**Chlorocebus sabaeus SNX6 Sorting nexin 6**

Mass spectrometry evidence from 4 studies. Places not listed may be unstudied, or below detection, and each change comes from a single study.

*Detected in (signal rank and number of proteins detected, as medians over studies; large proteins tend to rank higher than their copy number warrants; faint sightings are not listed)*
- Vero E6 cells  #300 of 5100 (2 studies, 150 to 460)
- Vero E6 cells (Chlorocebus sabaeus with Severe acute respiratory syndrome coronavirus 2)  #540 of 4400 (3 studies, 140 to 1300)
- COS-7 cells  #2700 of 7900 (1 study)